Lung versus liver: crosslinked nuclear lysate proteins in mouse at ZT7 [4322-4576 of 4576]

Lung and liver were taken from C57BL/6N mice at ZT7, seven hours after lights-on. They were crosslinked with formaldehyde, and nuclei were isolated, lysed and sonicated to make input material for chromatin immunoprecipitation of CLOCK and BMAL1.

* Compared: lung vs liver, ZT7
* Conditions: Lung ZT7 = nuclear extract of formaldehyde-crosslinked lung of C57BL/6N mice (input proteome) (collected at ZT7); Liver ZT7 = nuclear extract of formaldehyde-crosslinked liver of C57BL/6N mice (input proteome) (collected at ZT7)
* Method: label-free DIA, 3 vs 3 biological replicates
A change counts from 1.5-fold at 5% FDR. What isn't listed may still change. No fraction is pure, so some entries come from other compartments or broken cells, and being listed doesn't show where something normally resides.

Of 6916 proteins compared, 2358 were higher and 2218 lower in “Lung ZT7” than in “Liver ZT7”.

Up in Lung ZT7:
gene	protein	fold change
Smarcd1	SWI/SNF-related matrix-associated actin-dependent regulator of chromatin subfamily D member 1	1.7x
Dlat	Dihydrolipoyllysine-residue acetyltransferase component of pyruvate dehydrogenase complex, mitochondrial	1.6x
Trappc13	Trafficking protein particle complex subunit 13	1.6x
Arhgap26	Rho GTPase-activating protein 26	1.6x
Psma3	Proteasome subunit alpha type-3	1.6x
Pon2	Serum paraoxonase/arylesterase 2	1.6x
Dip2c	Isoform of E9PWR4, Dip2c protein	1.6x
Hs1bp3	HCLS1-binding protein 3	1.6x
Srpk2	SRSF protein kinase 2	1.6x
Crat	Carnitine O-acetyltransferase	1.6x
Map3k7	Mitogen-activated protein kinase kinase kinase 7	1.6x
Ndufa7	NADH dehydrogenase [ubiquinone] 1 alpha subcomplex subunit 7	1.6x
Eloc	Elongin-C	1.6x
Ube2i	SUMO-conjugating enzyme UBC9	1.6x
Crybg3	Isoform of Q80W49, Beta-gamma crystallin domain containing 3	1.6x
Dut	Deoxyuridine 5'-triphosphate nucleotidohydrolase	1.6x
Snx21	Sorting nexin-21	1.6x
Dcxr	L-xylulose reductase	1.6x
Hcfc1	Host cell factor 1	1.6x
Tcirg1	V-type proton ATPase subunit a	1.6x
Ctnna1	Catenin alpha-1	1.6x
Mertk	Tyrosine-protein kinase Mer	1.6x
Trappc5	Trafficking protein particle complex subunit 5	1.6x
Kdm3b	Lysine-specific demethylase 3B	1.6x
Ndufc2	NADH dehydrogenase [ubiquinone] 1 subunit C2	1.6x
Rb1cc1	RB1-inducible coiled-coil protein 1	1.6x
Hexa	Beta-hexosaminidase subunit alpha	1.6x
Opa1	Dynamin-like GTPase OPA1, mitochondrial	1.6x
Ndufs7	NADH dehydrogenase [ubiquinone] iron-sulfur protein 7, mitochondrial	1.6x
Bloc1s2	Biogenesis of lysosome-related organelles complex 1 subunit 2	1.6x
Acbd3	Golgi resident protein GCP60	1.6x
Appl2	DCC-interacting protein 13-beta	1.6x
Dlc1	Rho GTPase-activating protein 7	1.6x
Tprn	Taperin	1.6x
Hmbox1	Homeobox-containing protein 1	1.6x
Adsl	Adenylosuccinate lyase	1.6x
Itsn2	Intersectin-2	1.6x
Uap1	UDP-N-acetylhexosamine pyrophosphorylase	1.6x
Osbpl5	Oxysterol-binding protein-related protein 5	1.6x
Baiap2l1	BAR/IMD domain-containing adapter protein 2-like 1	1.6x
Exoc2	Exocyst complex component 2	1.6x
Diaph1	Protein diaphanous homolog 1	1.6x
Casp3	Caspase-3	1.6x
Dnajb2	DnaJ homolog subfamily B member 2	1.6x
Anapc1	Anaphase-promoting complex subunit 1	1.6x
Wwox	WW domain-containing oxidoreductase	1.6x
Dis3l2	DIS3-like exonuclease 2	1.6x
Creld1	Protein disulfide isomerase Creld1	1.6x
Uqcrh	Cytochrome b-c1 complex subunit 6, mitochondrial	1.6x
Atp5pb	ATP synthase peripheral stalk subunit b, mitochondrial	1.6x
Pdcl	Phosducin-like protein	1.6x
F12	Coagulation factor XII	1.6x
Smad4	Mothers against decapentaplegic homolog 4	1.6x
Jpt2	Jupiter microtubule associated homolog 2	1.6x
Czib	CXXC motif containing zinc binding protein	1.6x
Cs	Citrate synthase, mitochondrial	1.6x
Wdr13	WD repeat-containing protein 13	1.6x
Vrk1	Serine/threonine-protein kinase VRK1	1.6x
Smurf2	E3 ubiquitin-protein ligase SMURF2	1.6x
Prmt5	Protein arginine N-methyltransferase 5	1.6x
Pten	Phosphatidylinositol 3,4,5-trisphosphate 3-phosphatase and dual-specificity protein phosphatase PTEN	1.6x
Actn4	Alpha-actinin-4	1.6x
Anp32a	Acidic leucine-rich nuclear phosphoprotein 32 family member A	1.6x
Dync1li1	Cytoplasmic dynein 1 light intermediate chain 1	1.6x
Madd	MAP kinase-activating death domain protein	1.6x
Rnaseh2b	Ribonuclease H2 subunit B	1.6x
Vps13a	Intermembrane lipid transfer protein VPS13A	1.6x
Atic	Bifunctional purine biosynthesis protein ATIC	1.6x
Ranbp9	Ran-binding protein 9	1.6x
Edem3	ER degradation-enhancing alpha-mannosidase-like protein 3	1.6x
Acp6	Lysophosphatidic acid phosphatase type 6	1.6x
Ndufb9	NADH dehydrogenase [ubiquinone] 1 beta subcomplex subunit 9	1.6x
Pxk	PX domain-containing protein kinase-like protein	1.6x
Cbx3	Chromobox protein homolog 3	1.6x
Rbms1	RNA-binding motif, single-stranded-interacting protein 1	1.6x
Hemk2	Methyltransferase HEMK2	1.6x
Nr3c1	Glucocorticoid receptor	1.6x
Prdx3	Thioredoxin-dependent peroxide reductase, mitochondrial	1.6x
Sec24b	Sec24 related gene family, member B (S. cerevisiae)	1.6x
Gpc4	Glypican-4	1.6x
Txndc5	Thioredoxin domain-containing protein 5	1.6x
Naxd	ATP-dependent (S)-NAD(P)H-hydrate dehydratase	1.6x
Atp5mg	ATP synthase F(0) complex subunit g, mitochondrial	1.6x
RtcA	RNA 3'-terminal phosphate cyclase	1.6x
Dpy30	Protein dpy-30 homolog	1.6x
Ankrd27	Ankyrin repeat domain-containing protein 27	1.6x
Dlg3	Disks large homolog 3	1.6x
Nfu1	NFU1 iron-sulfur cluster scaffold homolog, mitochondrial	1.6x
Ralgapa2	Ral GTPase-activating protein subunit alpha-2	1.6x
Ndufa6	NADH dehydrogenase [ubiquinone] 1 alpha subcomplex subunit 6	1.6x
Chkb	Choline/ethanolamine kinase	1.6x
Pus7	Pseudouridylate synthase 7 homolog	1.5x
Dcaf7	DDB1- and CUL4-associated factor 7	1.5x
Ppp6r3	Serine/threonine-protein phosphatase 6 regulatory subunit 3	1.5x
Pcnt	Pericentrin	1.5x
Hyou1	Hypoxia up-regulated protein 1	1.5x
Mecp2	Methyl-CpG-binding protein 2	1.5x
Foxp1	Forkhead box protein P1	1.5x
Mknk1	MAP kinase-interacting serine/threonine-protein kinase 1	1.5x
Drap1	Dr1-associated corepressor	1.5x
Dipk2a	Divergent protein kinase domain 2A	1.5x
Rhot1	Mitochondrial Rho GTPase 1	1.5x
Cfh	Complement factor H	1.5x
Gabpa	GA-binding protein alpha chain	1.5x
Unc45a	Protein unc-45 homolog A	1.5x
Eef1akmt1	EEF1A lysine methyltransferase 1	1.5x
Ppp2r2d	Serine/threonine-protein phosphatase 2A 55 kDa regulatory subunit B delta isoform	1.5x
Vps33b	Vacuolar protein sorting-associated protein 33B	1.5x
Pef1	Peflin	1.5x
Trappc8	Trafficking protein particle complex 8	1.5x
Dab2	Disabled homolog 2	1.5x
St13	Hsc70-interacting protein	1.5x
Cltb	Clathrin light chain B	1.5x
Gmpr2	GMP reductase 2	1.5x
Pi4kb	Phosphatidylinositol 4-kinase beta	1.5x
Fabp5	Fatty acid-binding protein 5	1.5x
Gabpb1	GA-binding protein subunit beta-1	1.5x
Reps1	RalBP1-associated Eps domain-containing protein 1	1.5x
Taok1	Serine/threonine-protein kinase TAO1	1.5x
Prkrip1	PRKR-interacting protein 1	1.5x
Spag7	Sperm-associated antigen 7	1.5x
Skt	Sickle tail protein	1.5x
Tapbpl	Tapasin-related protein	1.5x
Dffa	DNA fragmentation factor subunit alpha	1.5x
Uqcr10	Cytochrome b-c1 complex subunit 9	1.5x
Pcnp	PEST proteolytic signal-containing nuclear protein	1.5x
Pak4	Serine/threonine-protein kinase PAK 4	1.5x
Epx	Eosinophil peroxidase	1.5x
F8a1	40-kDa huntingtin-associated protein	1.5x
Arf5	ADP-ribosylation factor 5	1.5x
Anapc2	Anaphase-promoting complex subunit 2	1.5x
Sdf2	Stromal cell-derived factor 2	1.5x
Cpb2	Carboxypeptidase B2	1.5x
Hprt1	Hypoxanthine-guanine phosphoribosyltransferase	1.5x
Mtnd5	NADH-ubiquinone oxidoreductase chain 5	1.5x
Nt5c	5'(3')-deoxyribonucleotidase, cytosolic type	1.5x
Ldha	L-lactate dehydrogenase A chain	1.5x
Strap	Serine-threonine kinase receptor-associated protein	1.5x
Ppp6c	Serine/threonine-protein phosphatase 6 catalytic subunit	1.5x

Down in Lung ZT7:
gene	name	fold change
Nit2	Omega-amidase NIT2	1.6x
Xpo5	Exportin-5	1.6x
Ppp6r2	Serine/threonine-protein phosphatase 6 regulatory subunit 2	1.6x
Hnrnpab	Heterogeneous nuclear ribonucleoprotein A/B	1.6x
Gtf3c3	General transcription factor IIIC, polypeptide 3	1.6x
Ube3c	Ubiquitin-protein ligase E3C	1.6x
Akap11	A kinase (PRKA) anchor protein 11	1.6x
Sec62	Translocation protein SEC62	1.6x
Pgm1	Phosphoglucomutase-1	1.6x
Vrk3	Serine/threonine-protein kinase VRK3	1.6x
Zmiz1	Zinc finger MIZ domain-containing protein 1	1.6x
Xpc	DNA repair protein complementing XP-C cells homolog	1.6x
Morf4l1	Mortality factor 4-like protein 1	1.6x
Metap2	Methionine aminopeptidase 2	1.6x
Gdap2	Ganglioside-induced differentiation-associated protein 2	1.6x
Mrpl10	Large ribosomal subunit protein uL10m	1.6x
Puf60	Poly(U)-binding-splicing factor PUF60	1.6x
Mettl16	RNA N(6)-adenosine-methyltransferase METTL16	1.6x
Med12	Mediator of RNA polymerase II transcription subunit 12	1.6x
Cog8	Conserved oligomeric Golgi complex subunit 8	1.6x
Alg10b	Dol-P-Glc:Glc(2)Man(9)GlcNAc(2)-PP-Dol alpha-1,2-glucosyltransferase	1.6x
Nipbl	Nipped-B-like protein	1.6x
Masp1	Mannan-binding lectin serine protease 1	1.6x
Cul1	Cullin-1	1.6x
Ifi204	Interferon-activable protein 204	1.6x
Tardbp	TAR DNA-binding protein 43	1.6x
Cdc123	Translation initiation factor eIF2 assembly protein	1.6x
Mpdz	Multiple PDZ domain protein	1.6x
Gstt2	Glutathione S-transferase theta-2	1.6x
Acot13	Acyl-coenzyme A thioesterase 13	1.6x
Naa25	N-alpha-acetyltransferase 25, NatB auxiliary subunit	1.6x
Pid1	PTB-containing, cubilin and LRP1-interacting protein	1.6x
Ripk1	Receptor-interacting serine/threonine-protein kinase 1	1.6x
Tnpo3	Transportin-3	1.6x
Psme4	Proteasome activator complex subunit 4	1.6x
Vps54	Vacuolar protein sorting-associated protein 54	1.6x
Stx18	Syntaxin-18	1.6x
Slc30a5	Proton-coupled zinc antiporter SLC30A5	1.6x
Ubac2	Ubiquitin-associated domain-containing protein 2	1.6x
Vps37a	Vacuolar protein sorting-associated protein 37A	1.6x
Sdhc	Succinate dehydrogenase cytochrome b560 subunit, mitochondrial	1.6x
Rab9a	Ras-related protein Rab-9A	1.6x
Tars1	Threonine--tRNA ligase 1, cytoplasmic	1.6x
Hnrnpd	Heterogeneous nuclear ribonucleoprotein D0	1.6x
Rfc1	Replication factor C subunit 1	1.6x
C1qc	Complement C1q subcomponent subunit C	1.6x
Fam76a	Protein FAM76A	1.6x
Ivns1abp	Influenza virus NS1A-binding protein homolog	1.6x
Sec24c	Sec24 related gene family, member C (S. cerevisiae)	1.6x
Tcp1	T-complex protein 1 subunit alpha	1.6x
Arvcf	Splicing regulator ARVCF	1.6x
Ythdf1	YTH domain-containing family protein 1	1.6x
Xrn2	5'-3' exoribonuclease 2	1.6x
Smarca5	SWI/SNF-related matrix-associated actin-dependent regulator of chromatin subfamily A member 5	1.6x
Znf830	Zinc finger protein 830	1.6x
Dido1	Death-inducer obliterator 1	1.6x
Nav2	Neuron navigator 2	1.6x
Aqr	RNA helicase aquarius	1.6x
Sec14l4	SEC14-like protein 4	1.5x
Smndc1	Survival of motor neuron-related-splicing factor 30	1.5x
Spen	Msx2-interacting protein	1.5x
Proser2	Proline and serine-rich protein 2	1.5x
Sntb1	Beta-1-syntrophin	1.5x
Rnf40	E3 ubiquitin-protein ligase BRE1B	1.5x
Hnrnpa3	Heterogeneous nuclear ribonucleoprotein A3	1.5x
Trmt10c	tRNA methyltransferase 10 homolog C	1.5x
Rnf114	E3 ubiquitin-protein ligase RNF114	1.5x
Pmm2	Phosphomannomutase 2	1.5x
Polr2b	DNA-directed RNA polymerase II subunit RPB2	1.5x
Pds5b	Sister chromatid cohesion protein PDS5 homolog B	1.5x
Akt1s1	Proline-rich AKT1 substrate 1	1.5x
Lonp1	Lon protease homolog, mitochondrial	1.5x
Trim28	Transcription intermediary factor 1-beta	1.5x
Hnrnpu	Heterogeneous nuclear ribonucleoprotein U	1.5x
Oard1	ADP-ribose glycohydrolase OARD1	1.5x
Trim25	E3 ubiquitin/ISG15 ligase TRIM25	1.5x
Ciao3	Cytosolic iron-sulfur assembly component 3	1.5x
Stag2	Cohesin subunit SA-2	1.5x
Riok3	Serine/threonine-protein kinase RIO3	1.5x
Glrx3	Glutaredoxin-3	1.5x
Fbxw11	F-box/WD repeat-containing protein 11	1.5x
Polr2e	DNA-directed RNA polymerases I, II, and III subunit RPABC1	1.5x
Fhip2a	FHF complex subunit HOOK interacting protein 2A	1.5x
Plaa	Phospholipase A-2-activating protein	1.5x
Pin4	Peptidyl-prolyl cis-trans isomerase NIMA-interacting 4	1.5x
Ssb	Lupus La protein homolog	1.5x
Mtmr1	Phosphatidylinositol-3-phosphate phosphatase MTMR1	1.5x
Gcc1	GRIP and coiled-coil domain-containing protein 1	1.5x
Dnajb11	DnaJ homolog subfamily B member 11	1.5x
Rprd1a	Regulation of nuclear pre-mRNA domain-containing protein 1A	1.5x
Bpnt1	3'(2'),5'-bisphosphate nucleotidase 1	1.5x
Cse1l	Exportin-2	1.5x
Maco1	Macoilin	1.5x
Txndc9	Thioredoxin domain-containing protein 9	1.5x
Ndc1	Nucleoporin NDC1	1.5x
Surf4	Surfeit locus protein 4	1.5x
Mms19	MMS19 nucleotide excision repair protein homolog	1.5x
Aacs	Acetoacetyl-CoA synthetase	1.5x
Exosc8	Exosome complex component RRP43	1.5x
Ep400	E1A-binding protein p400	1.5x
Mtor	Serine/threonine-protein kinase mTOR	1.5x
Anapc7	Anaphase-promoting complex subunit 7	1.5x
Sucla2	Succinate--CoA ligase [ADP-forming] subunit beta, mitochondrial	1.5x
Use1	Vesicle transport protein USE1	1.5x
Rnf2	E3 ubiquitin-protein ligase RING2	1.5x
Naa10	N-alpha-acetyltransferase 10	1.5x
Mrpl40	Large ribosomal subunit protein mL40	1.5x
Etfa	Electron transfer flavoprotein subunit alpha, mitochondrial	1.5x
Ufd1	Ubiquitin recognition factor in ER-associated degradation protein 1	1.5x
Prdx4	Peroxiredoxin-4	1.5x
Zfpl1	Zinc finger protein-like 1	1.5x
Vmp1	Vacuole membrane protein 1	1.5x
Hibadh	3-hydroxyisobutyrate dehydrogenase, mitochondrial	1.5x
Smc3	Structural maintenance of chromosomes protein 3	1.5x
Nfia	Nuclear factor 1 A-type	1.5x
Cct2	T-complex protein 1 subunit beta	1.5x